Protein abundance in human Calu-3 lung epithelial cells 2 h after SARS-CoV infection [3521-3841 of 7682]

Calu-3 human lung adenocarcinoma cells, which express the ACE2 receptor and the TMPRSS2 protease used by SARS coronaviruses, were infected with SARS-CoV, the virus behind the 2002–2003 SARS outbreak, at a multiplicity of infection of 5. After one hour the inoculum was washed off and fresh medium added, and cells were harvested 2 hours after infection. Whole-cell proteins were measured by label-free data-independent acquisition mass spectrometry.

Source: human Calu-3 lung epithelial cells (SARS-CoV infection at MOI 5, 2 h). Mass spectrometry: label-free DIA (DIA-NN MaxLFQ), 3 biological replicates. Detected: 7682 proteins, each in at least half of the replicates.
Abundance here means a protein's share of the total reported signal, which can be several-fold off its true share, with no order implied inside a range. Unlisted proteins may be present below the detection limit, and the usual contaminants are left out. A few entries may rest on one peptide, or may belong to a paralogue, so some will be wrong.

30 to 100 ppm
gene	description
ADI1	Acireductone dioxygenase
FAM120C	Constitutive coactivator of PPAR-gamma-like protein 2
GAMT	Guanidinoacetate N-methyltransferase
GTPBP10	GTP-binding protein 10
RIN1	Ras and Rab interactor 1
STRA8	Stimulated by retinoic acid gene 8 protein homolog

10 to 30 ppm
symbol	description
AASDHPPT	L-aminoadipate-semialdehyde dehydrogenase-phosphopantetheinyl transferase
ABCD1	ATP-binding cassette sub-family D member 1
ABR	Active breakpoint cluster region-related protein
ABRAXAS2	BRISC complex subunit Abraxas 2
ADAP1	Arf-GAP with dual PH domain-containing protein 1
AGL	Glycogen debranching enzyme
AIF1L	Allograft inflammatory factor 1-like
AKAP13	A-kinase anchor protein 13
ALG2	Alpha-1,3/1,6-mannosyltransferase ALG2
ALG8	Dolichyl pyrophosphate Glc1Man9GlcNAc2 alpha-1,3-glucosyltransferase
AMPD2	AMP deaminase 2
ANAPC7	Anaphase-promoting complex subunit 7
ANK3	Ankyrin-3
ANKRD17	Ankyrin repeat domain-containing protein 17
ANKS1A	Ankyrin repeat and SAM domain-containing protein 1A
AP1G2	AP-1 complex subunit gamma-like 2
APOOL	MICOS complex subunit MIC27
APPL2	DCC-interacting protein 13-beta
ARHGAP12	Rho GTPase-activating protein 12
ARHGEF16	Rho guanine nucleotide exchange factor 16
ARIH2	E3 ubiquitin-protein ligase ARIH2
ARL2BP	ADP-ribosylation factor-like protein 2-binding protein
ARL6IP6	ADP-ribosylation factor-like protein 6-interacting protein 6
ARSL	Arylsulfatase L
ASMTL	Probable bifunctional dTTP/UTP pyrophosphatase/methyltransferase protein
ASRGL1	Isoaspartyl peptidase/L-asparaginase
ATG5	Autophagy protein 5
ATP4A	Potassium-transporting ATPase alpha chain 1
BABAM1	BRISC and BRCA1-A complex member 1
BAG3	BAG family molecular chaperone regulator 3
BCS1L	Mitochondrial chaperone BCS1
BRD2	Bromodomain-containing protein 2
BTAF1	TATA-binding protein-associated factor 172
BUD23	18S rRNA (guanine-N(7))-methyltransferase
C17orf75	Protein Njmu-R1
C1GALT1C1	C1GALT1-specific chaperone 1
CAMK2G	Calcium/calmodulin-dependent protein kinase type II subunit gamma
CANT1	Soluble calcium-activated nucleotidase 1
CASP7	Caspase-7
CCDC22	Coiled-coil domain-containing protein 22
CDK2	Cyclin-dependent kinase 2
CDK4	Cyclin-dependent kinase 4
CENPV	Centromere protein V
CERS6	Ceramide synthase 6
CHCHD4	Mitochondrial intermembrane space import and assembly protein 40
CHD1	Chromodomain-helicase-DNA-binding protein 1
CHMP6	Charged multivesicular body protein 6
CHMP7	Charged multivesicular body protein 7
CISD1	CDGSH iron-sulfur domain-containing protein 1
CLPB	Mitochondrial disaggregase
CNOT9	CCR4-NOT transcription complex subunit 9
COG3	Conserved oligomeric Golgi complex subunit 3
COG7	Conserved oligomeric Golgi complex subunit 7
COPS7B	COP9 signalosome complex subunit 7b
COQ3	Ubiquinone biosynthesis O-methyltransferase, mitochondrial
CSNK2A1	Casein kinase II subunit alpha
CTCF	Transcriptional repressor CTCF
CTTNBP2NL	CTTNBP2 N-terminal-like protein
CWF19L1	CWF19-like protein 1
CYB5R2	NADH-cytochrome b5 reductase 2
CYBC1	Cytochrome b-245 chaperone 1
CYP20A1	Cytochrome P450 20A1
DACT1	Dapper homolog 1
DCAF1	DDB1- and CUL4-associated factor 1
DCK	Deoxycytidine kinase
DCTD	Deoxycytidylate deaminase
DCTN4	Dynactin subunit 4
DDX28	Probable ATP-dependent RNA helicase DDX28
DDX60	Probable ATP-dependent RNA helicase DDX60
DESI1	Desumoylating isopeptidase 1
DGKA	Diacylglycerol kinase alpha
DGLUCY	D-glutamate cyclase, mitochondrial
DGUOK	Deoxyguanosine kinase, mitochondrial
DHRS7B	Dehydrogenase/reductase SDR family member 7B
DIMT1	Dimethyladenosine transferase
DNAJB12	DnaJ homolog subfamily B member 12
DPM3	Dolichol-phosphate mannosyltransferase subunit 3
ECI2	Enoyl-CoA delta isomerase 2
EEPD1	Endonuclease/exonuclease/phosphatase family domain-containing protein 1
ELF1	ETS-related transcription factor Elf-1
ELMOD2	ELMO domain-containing protein 2
ELP3	Elongator complex protein 3
ERCC2	General transcription and DNA repair factor IIH helicase subunit XPD
ERI1	3'-5' exoribonuclease 1
ETV6	Transcription factor ETV6
EXOC1	Exocyst complex component 1
EXOC2	Exocyst complex component 2
EXOSC5	Exosome complex component RRP46
FBXL20	F-box/LRR-repeat protein 20
FBXL8	F-box/LRR-repeat protein 8
FBXO7	F-box only protein 7
FCHO2	F-BAR domain only protein 2
FERMT2	Fermitin family homolog 2
FOXRED1	FAD-dependent oxidoreductase domain-containing protein 1
FSCN1	Fascin
FSIP2	Fibrous sheath-interacting protein 2
GABARAPL2	Gamma-aminobutyric acid receptor-associated protein-like 2
GATA6	Transcription factor GATA-6
GATAD2A	Transcriptional repressor p66-alpha
GATC	Glutamyl-tRNA(Gln) amidotransferase subunit C, mitochondrial
GCC2	GRIP and coiled-coil domain-containing protein 2
GDF15	Growth/differentiation factor 15
GEMIN4	Gem-associated protein 4
GGCX	Vitamin K-dependent gamma-carboxylase
GGPS1	Geranylgeranyl pyrophosphate synthase
GK	Glycerol kinase
GLMN	Glomulin
GLTP	Glycolipid transfer protein
GMNN	Geminin
GMPR2	GMP reductase 2
GNAI1	Guanine nucleotide-binding protein G(i) subunit alpha-1
GNB4	Guanine nucleotide-binding protein subunit beta-4
GNL2	Nucleolar GTP-binding protein 2
GNL3L	Guanine nucleotide-binding protein-like 3-like protein
GPRC5B	G-protein coupled receptor family C group 5 member B
GTF3C2	General transcription factor 3C polypeptide 2
GTF3C4	General transcription factor 3C polypeptide 4
HACL1	2-hydroxyacyl-CoA lyase 1
HELZ2	3'-5' exoribonuclease HELZ2
HEXIM1	Protein HEXIM1
HGF	Hepatocyte growth factor
HMGN1	Non-histone chromosomal protein HMG-14
ICMT	Protein-S-isoprenylcysteine O-methyltransferase
IFIT5	Interferon-induced protein with tetratricopeptide repeats 5
IFT25	Intraflagellar transport protein 25 homolog
IGFBP2	Insulin-like growth factor-binding protein 2
INAVA	Innate immunity activator protein
ITM2B	Integral membrane protein 2B
KDM2A	Lysine-specific demethylase 2A
KIFC1	Kinesin-like protein KIFC1
KIN	DNA/RNA-binding protein KIN17
KRTCAP2	Dolichyl-diphosphooligosaccharide--protein glycosyltransferase subunit KCP2
LACTB	Serine beta-lactamase-like protein LACTB, mitochondrial
LDAH	Lipid droplet-associated hydrolase
LHPP	Phospholysine phosphohistidine inorganic pyrophosphate phosphatase
LOXHD1	Lipoxygenase homology domain-containing protein 1
LRRC1	Leucine-rich repeat-containing protein 1
LUM	Lumican
LYRM7	Complex III assembly factor LYRM7
LZTFL1	Leucine zipper transcription factor-like protein 1
MAIP1	m-AAA protease-interacting protein 1, mitochondrial
MAP2K2	Dual specificity mitogen-activated protein kinase kinase 2
MAP2K4	Dual specificity mitogen-activated protein kinase kinase 4
MAP7	Ensconsin
MAPRE3	Microtubule-associated protein RP/EB family member 3
MARCHF5	E3 ubiquitin-protein ligase MARCHF5
MB21D2	Nucleotidyltransferase MB21D2
MEAF6	Chromatin modification-related protein MEAF6
METTL1	tRNA (guanine-N(7)-)-methyltransferase
METTL13	eEF1A lysine and N-terminal methyltransferase
METTL26	Methyltransferase-like 26
MFAP1	Microfibrillar-associated protein 1
MFN2	Mitofusin-2
MGAM2	Probable maltase-glucoamylase 2
MGAT4B	Alpha-1,3-mannosyl-glycoprotein 4-beta-N-acetylglucosaminyltransferase B
MICALL2	MICAL-like protein 2
MINPP1	Multiple inositol polyphosphate phosphatase 1
MKI67	Proliferation marker protein Ki-67
MLPH	Melanophilin
MORC2	ATPase MORC2
MOSPD2	Motile sperm domain-containing protein 2
MPHOSPH10	U3 small nucleolar ribonucleoprotein protein MPP10
MPZL1	Myelin protein zero-like protein 1
MRI1	Methylthioribose-1-phosphate isomerase
MRPL14	Large ribosomal subunit protein uL14m
MRPS12	Small ribosomal subunit protein uS12m
MSL1	Male-specific lethal 1 homolog
MST1R	Macrophage-stimulating protein receptor
MX2	Interferon-induced GTP-binding protein Mx2
NADSYN1	Glutamine-dependent NAD(+) synthetase
NDC1	Nucleoporin NDC1
NECAP1	Adaptin ear-binding coat-associated protein 1
NEK9	Serine/threonine-protein kinase Nek9
NFKB2	Nuclear factor NF-kappa-B p100 subunit
NFKBIB	NF-kappa-B inhibitor beta
NHLRC2	NHL repeat-containing protein 2
NOC4L	Nucleolar complex protein 4 homolog
NOL3	Nucleolar protein 3
NOP14	Nucleolar protein 14
NOP9	Nucleolar protein 9
NOPCHAP1	NOP protein chaperone 1
NR2F2	COUP transcription factor 2
NRAS	GTPase NRas
NRBF2	Nuclear receptor-binding factor 2
NRM	Nurim
NSUN4	5-cytosine rRNA methyltransferase NSUN4
NUDT16L1	Tudor-interacting repair regulator protein
NUDT9	ADP-ribose pyrophosphatase, mitochondrial
OCRL	Inositol polyphosphate 5-phosphatase OCRL
OGA	Protein O-GlcNAcase
OR4K3	Olfactory receptor 4K3
PAAF1	Proteasomal ATPase-associated factor 1
PARD3	Partitioning defective 3 homolog
PARS2	Probable proline--tRNA ligase, mitochondrial
PBRM1	Protein polybromo-1
PCIF1	mRNA (2'-O-methyladenosine-N(6)-)-methyltransferase
PDP1	[Pyruvate dehydrogenase [acetyl-transferring]]-phosphatase 1, mitochondrial
PDS5B	Sister chromatid cohesion protein PDS5 homolog B
PEX16	Peroxisomal membrane protein PEX16
PEX19	Peroxisomal biogenesis factor 19
PHAX	Phosphorylated adapter RNA export protein
PHF14	PHD finger protein 14
PHYH	Phytanoyl-CoA dioxygenase, peroxisomal
PKIB	cAMP-dependent protein kinase inhibitor beta
PLBD1	Phospholipase B-like 1
PLLP	Plasmolipin
POLR2I	DNA-directed RNA polymerase II subunit RPB9
POMGNT1	Protein O-linked-mannose beta-1,2-N-acetylglucosaminyltransferase 1
PPHLN1	Periphilin-1
PPOX	Protoporphyrinogen oxidase
PPP1R10	Serine/threonine-protein phosphatase 1 regulatory subunit 10
PPP1R8	Nuclear inhibitor of protein phosphatase 1
PPT1	Palmitoyl-protein thioesterase 1
PRAF2	PRA1 family protein 2
PRPSAP1	Phosphoribosyl pyrophosphate synthase-associated protein 1
PRUNE1	Exopolyphosphatase PRUNE1
PSME4	Proteasome activator complex subunit 4
PTGR2	Prostaglandin reductase 2
PTGR3	Prostaglandin reductase 3
PTPN6	Tyrosine-protein phosphatase non-receptor type 6
PYROXD1	Pyridine nucleotide-disulfide oxidoreductase domain-containing protein 1
RABGAP1	Rab GTPase-activating protein 1
RALGAPA1	Ral GTPase-activating protein subunit alpha-1
RBBP5	Retinoblastoma-binding protein 5
RBM15	RNA-binding protein 15
REEP3	Receptor expression-enhancing protein 3
REPS2	RalBP1-associated Eps domain-containing protein 2
RFC3	Replication factor C subunit 3
RHBDD2	Rhomboid domain-containing protein 2
RIOX1	Ribosomal oxygenase 1
RPL22L1	Ribosomal protein eL22-like
RPP30	Ribonuclease P protein subunit p30
RPRD2	Regulation of nuclear pre-mRNA domain-containing protein 2
RRP36	Ribosomal RNA processing protein 36 homolog
RRP8	Ribosomal RNA-processing protein 8
RSF1	Remodeling and spacing factor 1
RXRB	Retinoic acid receptor RXR-beta
SAMD4B	Protein Smaug homolog 2
SCAF8	SR-related and CTD-associated factor 8
SELENOS	Selenoprotein S
SEMA7A	Semaphorin-7A
SHC1	SHC-transforming protein 1
SIN3A	Paired amphipathic helix protein Sin3a
SLAIN2	SLAIN motif-containing protein 2
SLC25A20	Mitochondrial carnitine/acylcarnitine carrier protein
SLC27A1	Long-chain fatty acid transport protein 1
SLC35F6	Solute carrier family 35 member F6
SLC41A3	Solute carrier family 41 member 3
SLX9	Ribosome biogenesis protein SLX9 homolog
SMAD3	Mothers against decapentaplegic homolog 3
SMG8	Nonsense-mediated mRNA decay factor SMG8
SMPD4	Sphingomyelin phosphodiesterase 4
SNTB2	Beta-2-syntrophin
SP9	Transcription factor Sp9
SPG21	Maspardin
SPG7	Mitochondrial inner membrane m-AAA protease component paraplegin
SRPK2	SRSF protein kinase 2
ST14	Suppressor of tumorigenicity 14 protein
ST3GAL1	CMP-N-acetylneuraminate-beta-galactosamide-alpha-2,3-sialyltransferase 1
STX6	Syntaxin-6
SURF1	Surfeit locus protein 1
SURF6	Surfeit locus protein 6
SUZ12	Polycomb protein SUZ12
SYS1	Protein SYS1 homolog
TAF6L	TAF6-like RNA polymerase II p300/CBP-associated factor-associated factor 65 kDa subunit 6L
TBC1D22A	TBC1 domain family member 22A
TBC1D24	TBC1 domain family member 24
TBCE	Tubulin-specific chaperone E
TCF25	Ribosome quality control complex subunit TCF25
TEP1	Telomerase protein component 1
THG1L	Probable tRNA(His) guanylyltransferase
THOC7	THO complex subunit 7
TIMM9	Mitochondrial import inner membrane translocase subunit Tim9
TJP1	Tight junction protein 1
TMC4	Voltage-gated chloride channel TMC4
TMED1	Transmembrane emp24 domain-containing protein 1
TMEM115	Transmembrane protein 115
TMEM128	Transmembrane protein 128
TMEM179B	Transmembrane protein 179B
TMEM238	Transmembrane protein 238
TMEM65	Transmembrane protein 65
TMTC3	Protein O-mannosyl-transferase TMTC3
TMUB1	Transmembrane and ubiquitin-like domain-containing protein 1
TMUB2	Transmembrane and ubiquitin-like domain-containing protein 2
TOR4A	Torsin-4A
TOX4	TOX high mobility group box family member 4
TPP2	Tripeptidyl-peptidase 2
TRAPPC2L	Trafficking protein particle complex subunit 2-like protein
TRIM26	Tripartite motif-containing protein 26
TRIM27	Zinc finger protein RFP
TRMT1	tRNA (guanine(26)-N(2))-dimethyltransferase
TSNAX	Translin-associated protein X
TSPAN14	Tetraspanin-14
TTC17	Tetratricopeptide repeat protein 17
TTC38	Tetratricopeptide repeat protein 38
TTI1	TELO2-interacting protein 1 homolog
TUBA8	Tubulin alpha-8 chain
TUBG1	Tubulin gamma-1 chain
UAP1	UDP-N-acetylhexosamine pyrophosphorylase
UBE2O	(E3-independent) E2 ubiquitin-conjugating enzyme
UBE2T	Ubiquitin-conjugating enzyme E2 T
UBE4A	Ubiquitin conjugation factor E4 A
UFSP2	Ufm1-specific protease 2
UNC119B	Protein unc-119 homolog B
UXS1	UDP-glucuronic acid decarboxylase 1
VILL	Villin-like protein
WAC	WW domain-containing adapter protein with coiled-coil
WDR44	WD repeat-containing protein 44
XAB2	Pre-mRNA-splicing factor SYF1
XRN1	5'-3' exoribonuclease 1
ZBTB10	Zinc finger and BTB domain-containing protein 10
ZC3H3	Zinc finger CCCH domain-containing protein 3
ZMYM2	Zinc finger MYM-type protein 2
ZNHIT6	Box C/D snoRNA protein 1
ZPR1	Zinc finger protein ZPR1